== Sfp24F, Seminal fluid protein 24F in Drosophila melanogaster ==

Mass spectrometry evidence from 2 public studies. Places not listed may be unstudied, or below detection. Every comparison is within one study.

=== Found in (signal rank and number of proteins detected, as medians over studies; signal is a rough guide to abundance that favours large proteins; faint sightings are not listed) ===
- female reproductive tract	no. 270 of 1700 (1 study)
- male accessory gland	no. 530 of 1500 (1 study)

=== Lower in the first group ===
- dissected guts of adult male Drosophila melanogaster | P. entomophila infection (16 h) vs uninfected | quantified only in male uninfected (n=5)